**mqnD (1,4-dihydroxy-6-naphtoate synthase), Helicobacter pylori**

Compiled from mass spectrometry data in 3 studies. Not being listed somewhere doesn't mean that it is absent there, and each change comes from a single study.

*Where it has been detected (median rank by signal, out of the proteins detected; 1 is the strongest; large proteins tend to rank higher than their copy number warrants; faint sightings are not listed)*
cultured cells [rank 720 of 1100 (3 studies, 670 to 1400)]

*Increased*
trypsin shaving vs no trypsin, 10 min, unfixed cells [shaving supernatant of live Helicobacter pylori strain J99 cells]: 2× (n=4)
trypsin shaving vs no trypsin, 20 min, unfixed cells [shaving supernatant of live Helicobacter pylori strain J99 cells]: 2.1× (n=4)
trypsin shaving vs no trypsin, 30 min, unfixed cells [shaving supernatant of live Helicobacter pylori strain J99 cells]: 2.3× (n=4)
trypsin shaving vs no trypsin, 10 min, PFA-fixed cells [shaving supernatant of live Helicobacter pylori strain J99 cells]: 1.6× (n=4)